**TG 14:0_15:0_18:2**

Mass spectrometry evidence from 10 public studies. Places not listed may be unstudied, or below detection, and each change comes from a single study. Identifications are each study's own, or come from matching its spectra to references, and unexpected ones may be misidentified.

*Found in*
blood plasma (Homo sapiens)  2 studies
whole body (Haemonchus contortus)  1 study
blood (Homo sapiens)  1 study
white adipose tissue (Homo sapiens)  1 study
kidney (Mus musculus)  1 study
skeletal muscle (Mus musculus)  1 study
testis (Mus musculus)  1 study
white adipose tissue (Mus musculus)  1 study
lung airways (Mus musculus)  1 study
adipose tissue (Mus musculus)  1 study
inguinal adipose tissue (Mus musculus)  1 study
perigonadal adipose tissue (Mus musculus)  1 study
lung (Mus musculus)  1 study

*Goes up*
ozone vs filtered air, saline-sensitized [microdissected lung airways of adult male BALB/c mice]: 1.6× (n=8)

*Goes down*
house dust mite sensitization vs saline, filtered air [microdissected lung airways of adult male BALB/c mice]: 2.1× (n=8)